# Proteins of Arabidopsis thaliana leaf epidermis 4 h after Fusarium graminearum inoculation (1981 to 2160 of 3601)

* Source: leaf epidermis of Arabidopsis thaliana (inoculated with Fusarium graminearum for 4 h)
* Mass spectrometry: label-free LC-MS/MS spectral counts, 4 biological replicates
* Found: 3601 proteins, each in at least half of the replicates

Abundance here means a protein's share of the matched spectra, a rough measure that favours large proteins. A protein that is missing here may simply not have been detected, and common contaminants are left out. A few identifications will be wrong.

| rank | gene name | name | abundance (ppm) | detected in |
| --- | --- | --- | --- | --- |
| 1981 | VTI11 | Vesicle transport v-SNARE 11 | 120 | 4/4 |
| 1982 | OST1A | Dolichyl-diphosphooligosaccharide--protein glycosyltransferase subunit 1A | 120 | 4/4 |
| 1983 | PBB1 | Proteasome subunit beta type-7-A | 120 | 4/4 |
| 1984 | At5g47030 | ATP synthase subunit delta', mitochondrial | 120 | 4/4 |
| 1985 | At5g54750 | Transport protein particle (TRAPP) component | 120 | 4/4 |
| 1986 | OSCA1 | Hyperosmolality-gated Ca2+ permeable channel 1.1 | 120 | 4/4 |
| 1987 | RBOHD | Respiratory burst oxidase homolog protein D | 120 | 3/4 |
| 1988 | JOX2 | Jasmonate-induced oxygenase 2 | 120 | 4/4 |
| 1989 | PNSL4 | Photosynthetic NDH subunit of lumenal location 4, chloroplastic | 120 | 4/4 |
| 1990 | PFD1 | Prefoldin subunit 1 | 120 | 4/4 |
| 1991 | At2g37020 | Translin family protein | 120 | 4/4 |
| 1992 | NFYC4 | Nuclear transcription factor Y subunit C-4 | 120 | 3/4 |
| 1993 | BPA1 | Binding partner of ACD11 1 | 120 | 4/4 |
| 1994 | LEA14 | Probable desiccation-related protein LEA14 | 120 | 4/4 |
| 1995 | At5g19680 | Protein phosphatase 1 regulatory inhibitor subunit PPP1R7 homolog | 120 | 4/4 |
| 1996 | AIG2LD | AIG2-like protein D | 120 | 4/4 |
| 1997 | At3g18430 | Calcium-binding EF-hand family protein | 120 | 4/4 |
| 1998 | DRMH1 | Dormancy-associated protein homolog 1 | 120 | 4/4 |
| 1999 | SDR | Tropinone reductase homolog At2g29360 | 120 | 4/4 |
| 2000 | AOX1A | Ubiquinol oxidase 1a, mitochondrial | 120 | 4/4 |
| 2001 | PRP8A | Pre-mRNA-processing-splicing factor 8A | 120 | 4/4 |
| 2002 | AK1 | Aspartokinase 1, chloroplastic | 120 | 4/4 |
| 2003 | At2g33590 | NAD(P)-binding Rossmann-fold superfamily protein | 120 | 4/4 |
| 2004 | CSN3 | COP9 signalosome complex subunit 3 | 120 | 4/4 |
| 2005 | DJ1D | Protein DJ-1 homolog D | 120 | 4/4 |
| 2006 | At5g22580 | Stress-response A/B barrel domain-containing protein At5g22580 | 120 | 4/4 |
| 2007 | At1g63610 | unknown protein | 120 | 4/4 |
| 2008 | At4g38225 | unknown protein | 120 | 4/4 |
| 2009 | CDKF-1 | Cyclin-dependent kinase F-1 | 120 | 4/4 |
| 2010 | MVP1 | Inactive GDSL esterase/lipase-like protein 25 | 120 | 4/4 |
| 2011 | FLU | Protein FLUORESCENT IN BLUE LIGHT, chloroplastic | 120 | 4/4 |
| 2012 | UGD4 | UDP-glucose 6-dehydrogenase 4 | 120 | 4/4 |
| 2013 | MRSA2 | Peptide methionine sulfoxide reductase A2 | 120 | 4/4 |
| 2014 | At2g14610 | Pathogenesis-related protein 1 | 120 | 3/4 |
| 2015 | PP2AA3 | Serine/threonine-protein phosphatase 2A 65 kDa regulatory subunit A gamma isoform | 120 | 4/4 |
| 2016 | CASP | Protein CASP | 120 | 4/4 |
| 2017 | At3g15610 | Transducin/WD40 repeat-like superfamily protein | 120 | 4/4 |
| 2018 | RPL10AB | Large ribosomal subunit protein uL1y | 120 | 2/4 |
| 2019 | At1g62640 | Beta-ketoacyl-[acyl-carrier-protein] synthase III, chloroplastic | 120 | 4/4 |
| 2020 | COX5B-2 | Cytochrome c oxidase subunit 5b-2, mitochondrial | 120 | 4/4 |
| 2021 | At5g48020 | 2-oxoglutarate (2OG) and Fe(II)-dependent oxygenase superfamily protein | 120 | 4/4 |
| 2022 | CALS12 | Callose synthase 12 | 120 | 4/4 |
| 2023 | At3g51050 | FG-GAP repeat-containing protein | 120 | 4/4 |
| 2024 | IF3-2 | Translation initiation factor IF3-2, chloroplastic | 120 | 4/4 |
| 2025 | At5g01650 | Tautomerase/MIF superfamily protein | 120 | 4/4 |
| 2026 | At3g58600 | Adaptin ear-binding coat-associated protein 1 NECAP-1 | 120 | 4/4 |
| 2027 | At5g13560 | unknown protein | 120 | 4/4 |
| 2028 | At4g01700 | Chitinase family protein | 120 | 3/4 |
| 2029 | ndhM | NAD(P)H-quinone oxidoreductase subunit M, chloroplastic | 120 | 4/4 |
| 2030 | At5g49555 | FAD/NAD(P)-binding oxidoreductase family protein | 120 | 4/4 |
| 2031 | CML20 | Probable calcium-binding protein CML20 | 120 | 4/4 |
| 2032 | NAP1;3 | Nucleosome assembly protein 1;3 | 120 | 4/4 |
| 2033 | DRG1 | Developmentally-regulated G-protein 1 | 120 | 4/4 |
| 2034 | At2g38810 | Probable histone H2A variant 2 | 120 | 4/4 |
| 2035 | CXE7 | Probable carboxylesterase 7 | 120 | 4/4 |
| 2036 | ECR1 | NEDD8-activating enzyme E1 catalytic subunit | 120 | 4/4 |
| 2037 | VPS53 | Vacuolar protein sorting-associated protein 53 A | 120 | 4/4 |
| 2038 | At2g23820 | Metal-dependent phosphohydrolase | 120 | 4/4 |
| 2039 | YIP4B | Protein YIP4b | 120 | 4/4 |
| 2040 | CLPT2 | ATP-dependent Clp protease ATP-binding subunit CLPT2, chloroplastic | 120 | 4/4 |
| 2041 | CSN5A | COP9 signalosome complex subunit 5a | 120 | 4/4 |
| 2042 | CLO | 110 kDa U5 small nuclear ribonucleoprotein component CLO | 120 | 4/4 |
| 2043 | MPC4 | Mitochondrial pyruvate carrier 4 | 120 | 4/4 |
| 2044 | At4g09040 | RNA-binding (RRM/RBD/RNP motifs) family protein | 120 | 4/4 |
| 2045 | VTE1 | Tocopherol cyclase, chloroplastic | 120 | 3/4 |
| 2046 | At5g61240 | Leucine-rich repeat (LRR) family protein | 120 | 4/4 |
| 2047 | TRX4 | Thioredoxin H4 | 120 | 3/4 |
| 2048 | FAP3 | Fatty-acid-binding protein 3, chloroplastic | 120 | 4/4 |
| 2049 | GSTU18 | Glutathione S-transferase U18 | 120 | 4/4 |
| 2050 | MIC60 | MICOS complex subunit MIC60, mitochondrial | 120 | 4/4 |
| 2051 | At3g21950 | S-adenosyl-L-methionine-dependent methyltransferases superfamily protein | 120 | 4/4 |
| 2052 | At5g20140 | SOUL heme-binding family protein | 120 | 4/4 |
| 2053 | At4g12590 | Protein of unknown function DUF106, transmembrane | 120 | 4/4 |
| 2054 | COX2 | Cytochrome c oxidase subunit 2 | 120 | 4/4 |
| 2055 | At1g64680 | unknown protein | 120 | 4/4 |
| 2056 | LPAT2 | 1-acyl-sn-glycerol-3-phosphate acyltransferase 2 | 120 | 4/4 |
| 2057 | SMT1 | Cycloartenol-C-24-methyltransferase | 120 | 4/4 |
| 2058 | At5g03430 | phosphoadenosine phosphosulfate (PAPS) reductase family protein | 120 | 4/4 |
| 2059 | GRXS16 | Bifunctional monothiol glutaredoxin-S16, chloroplastic | 120 | 4/4 |
| 2060 | PMD1 | Peroxisomal and mitochondrial division factor 1 | 120 | 4/4 |
| 2061 | CUL4 | Cullin-4 | 120 | 4/4 |
| 2062 | At4g34920 | PLC-like phosphodiesterases superfamily protein | 120 | 4/4 |
| 2063 | TOM2AH2 | Tetraspanin-18 | 120 | 4/4 |
| 2064 | ABCI7 | Protein ABCI7, chloroplastic | 120 | 4/4 |
| 2065 | BGLU42 | Beta-glucosidase 42 | 120 | 4/4 |
| 2066 | PNSB2 | Photosynthetic NDH subunit of subcomplex B 2, chloroplastic | 120 | 4/4 |
| 2067 | MSBP2 | Membrane steroid-binding protein 2 | 100 | 4/4 |
| 2068 | MORF2 | Multiple organellar RNA editing factor 2, chloroplastic | 100 | 4/4 |
| 2069 | HIT4 | Protein HEAT INTOLERANT 4 | 100 | 4/4 |
| 2070 | TH2 | Bifunctional TH2 protein, mitochondrial | 100 | 4/4 |
| 2071 | CHY1 | 3-hydroxyisobutyryl-CoA hydrolase 1 | 100 | 4/4 |
| 2072 | LUT2 | Lycopene epsilon cyclase, chloroplastic | 100 | 4/4 |
| 2073 | LPR2 | Multicopper oxidase LPR2 | 100 | 4/4 |
| 2074 | DRT100 | DNA damage-repair/toleration protein DRT100 | 100 | 4/4 |
| 2075 | At5g63180 | Probable pectate lyase 22 | 100 | 4/4 |
| 2076 | At1g09870 | histidine acid phosphatase family protein | 100 | 4/4 |
| 2077 | FUC95A | Alpha-L-fucosidase 2 | 100 | 4/4 |
| 2078 | NBP35 | Cytosolic Fe-S cluster assembly factor NBP35 | 100 | 4/4 |
| 2079 | AAE15 | Long-chain-fatty-acid--[acyl-carrier-protein] ligase AEE15, chloroplastic | 100 | 4/4 |
| 2080 | At3g56130 | biotin/lipoyl attachment domain-containing protein | 100 | 4/4 |
| 2081 | IPP1 | Isopentenyl-diphosphate Delta-isomerase I, chloroplastic | 100 | 4/4 |
| 2082 | At4g31530 | NAD(P)-binding Rossmann-fold superfamily protein | 100 | 4/4 |
| 2083 | At1g16700 | NADH dehydrogenase [ubiquinone] iron-sulfur protein 8-B, mitochondrial | 100 | 4/4 |
| 2084 | At1g66530 | Arginine--tRNA ligase, cytoplasmic | 100 | 4/4 |
| 2085 | At5g07340 | Calnexin homolog 2 | 100 | 4/4 |
| 2086 | RAPTOR1 | Regulatory-associated protein of TOR 1 | 100 | 4/4 |
| 2087 | RER3 | Protein RETICULATA-RELATED 3, chloroplastic | 100 | 4/4 |
| 2088 | NAPRT1 | Nicotinate phosphoribosyltransferase 1 | 100 | 4/4 |
| 2089 | ACT11 | Actin-11 | 100 | 4/4 |
| 2090 | SRK2A | Serine/threonine-protein kinase SRK2A | 100 | 2/4 |
| 2091 | At2g36410 | Family of unknown function (DUF662) | 100 | 4/4 |
| 2092 | RANBP1B | Ran-binding protein 1 homolog b | 100 | 4/4 |
| 2093 | RIBA1 | Bifunctional riboflavin biosynthesis protein RIBA 1, chloroplastic | 100 | 4/4 |
| 2094 | At5g02050 | Mitochondrial glycoprotein family protein | 100 | 4/4 |
| 2095 | At2g34160 | Uncharacterized protein At2g34160 | 100 | 4/4 |
| 2096 | EIF4A3 | Eukaryotic initiation factor 4A-III homolog | 100 | 4/4 |
| 2097 | At2g01190 | Octicosapeptide/Phox/Bem1p family protein | 100 | 4/4 |
| 2098 | VCL1 | Protein VACUOLELESS1 | 100 | 4/4 |
| 2099 | CYS1 | Cysteine proteinase inhibitor 1 | 100 | 4/4 |
| 2100 | RPL5B | Large ribosomal subunit protein uL18y | 100 | 4/4 |
| 2101 | At5g39080 | HXXXD-type acyl-transferase family protein | 100 | 4/4 |
| 2102 | At5g13850 | Nascent polypeptide-associated complex subunit alpha-like protein 3 | 100 | 3/4 |
| 2103 | EULS3 | Ricin B-like lectin EULS3 | 100 | 4/4 |
| 2104 | At2g45060 | Alanine-tRNA ligase | 100 | 4/4 |
| 2105 | SG1 | protein SLOW GREEN 1, chloroplastic | 100 | 4/4 |
| 2106 | At3g17770 | Dihydroxyacetone kinase | 100 | 4/4 |
| 2107 | At2g21270 | ubiquitin fusion degradation 1 | 100 | 4/4 |
| 2108 | At3g15410 | Leucine-rich repeat (LRR) family protein | 100 | 4/4 |
| 2109 | PAO | Pheophorbide a oxygenase, chloroplastic | 100 | 4/4 |
| 2110 | PIP2-6 | Probable aquaporin PIP2-6 | 100 | 4/4 |
| 2111 | At1g15060 | Alpha/beta hydrolase family protein | 100 | 4/4 |
| 2112 | GGPPS1 | Heterodimeric geranylgeranyl pyrophosphate synthase large subunit 1, chloroplastic | 100 | 4/4 |
| 2113 | PSA2 | Protein PHOTOSYSTEM I ASSEMBLY 2, chloroplastic | 100 | 4/4 |
| 2114 | At5g11810 | unknown protein | 100 | 4/4 |
| 2115 | PAT24 | Protein S-acyltransferase 24 | 100 | 4/4 |
| 2116 | At1g31550 | GDSL esterase/lipase At1g31550 | 100 | 4/4 |
| 2117 | At2g43590 | Endochitinase At2g43590 | 100 | 3/4 |
| 2118 | TTL | Uric acid degradation bifunctional protein TTL | 100 | 3/4 |
| 2119 | ENODL17 | Early nodulin-like protein 17 | 100 | 4/4 |
| 2120 | At1g12230 | Aldolase superfamily protein | 100 | 4/4 |
| 2121 | At2g29290 | Tropinone reductase homolog At2g29290 | 100 | 4/4 |
| 2122 | LSMT-L | [Fructose-bisphosphate aldolase]-lysine N-methyltransferase, chloroplastic | 100 | 4/4 |
| 2123 | RPN2B | 26S proteasome non-ATPase regulatory subunit 1 homolog B | 100 | 4/4 |
| 2124 | At4g27450 | Aluminium induced protein with YGL and LRDR motifs | 100 | 4/4 |
| 2125 | At4g10000 | Thioredoxin family protein | 100 | 4/4 |
| 2126 | EIF(ISO)4E | Eukaryotic translation initiation factor isoform 4E | 100 | 4/4 |
| 2127 | At3g51140 | Protein of unknown function (DUF3353) | 100 | 4/4 |
| 2128 | FLR1 | Leucine-rich repeat protein FLOR 1 | 100 | 4/4 |
| 2129 | GAMMACA1 | Gamma carbonic anhydrase 1, mitochondrial | 100 | 4/4 |
| 2130 | ECHIA | Probable enoyl-CoA hydratase 1, peroxisomal | 100 | 4/4 |
| 2131 | VAD1 | Protein VASCULAR ASSOCIATED DEATH 1, chloroplastic | 100 | 4/4 |
| 2132 | NIFU4 | NifU-like protein 4, mitochondrial | 100 | 4/4 |
| 2133 | SPK1 | Guanine nucleotide exchange factor SPIKE 1 | 100 | 4/4 |
| 2134 | PDAT1 | Phospholipid:diacylglycerol acyltransferase 1 | 100 | 4/4 |
| 2135 | RPL34A | Large ribosomal subunit protein eL34z | 100 | 4/4 |
| 2136 | At1g78460 | SOUL heme-binding family protein | 100 | 4/4 |
| 2137 | At5g21060 | Glyceraldehyde-3-phosphate dehydrogenase-like family protein | 100 | 4/4 |
| 2138 | RABB1B | Ras-related protein RABB1b | 100 | 4/4 |
| 2139 | ALDH22A1 | Aldehyde dehydrogenase 22A1 | 100 | 4/4 |
| 2140 | At5g17000 | Zinc-binding dehydrogenase family protein | 100 | 4/4 |
| 2141 | LACS9 | Long chain acyl-CoA synthetase 9, chloroplastic | 100 | 4/4 |
| 2142 | SKL2 | Probable inactive shikimate kinase like 2, chloroplastic | 100 | 4/4 |
| 2143 | CLC2 | Clathrin light chain 2 | 100 | 4/4 |
| 2144 | DWF5 | 7-dehydrocholesterol reductase | 100 | 4/4 |
| 2145 | At1g73180 | Eukaryotic translation initiation factor eIF2A family protein | 100 | 4/4 |
| 2146 | TATA | Sec-independent protein translocase protein TATA, chloroplastic | 100 | 4/4 |
| 2147 | Y14 | RNA-binding protein Y14 | 100 | 4/4 |
| 2148 | At4g39680 | SAP domain-containing protein | 100 | 3/4 |
| 2149 | At1g31160 | HISTIDINE TRIAD NUCLEOTIDE-BINDING 2 | 100 | 4/4 |
| 2150 | STR16 | Thiosulfate sulfurtransferase 16, chloroplastic | 100 | 4/4 |
| 2151 | CRK3 | Cysteine-rich receptor-like protein kinase 3 | 100 | 4/4 |
| 2152 | HIR4 | Hypersensitive-induced response protein 4 | 100 | 4/4 |
| 2153 | NEET | CDGSH iron-sulfur domain-containing protein NEET | 100 | 4/4 |
| 2154 | At5g36230 | ARM repeat superfamily protein | 100 | 4/4 |
| 2155 | SCPL20 | Serine carboxypeptidase-like 20 | 100 | 4/4 |
| 2156 | AXR1 | NEDD8-activating enzyme E1 regulatory subunit AXR1 | 100 | 4/4 |
| 2157 | At1g43560 | Thioredoxin Y2, chloroplastic | 100 | 4/4 |
| 2158 | TOM9-2 | Mitochondrial import receptor subunit TOM9-2 | 100 | 4/4 |
| 2159 | WLIM1 | LIM domain-containing protein WLIM1 | 100 | 4/4 |
| 2160 | At3g51730 | saposin B domain-containing protein | 100 | 4/4 |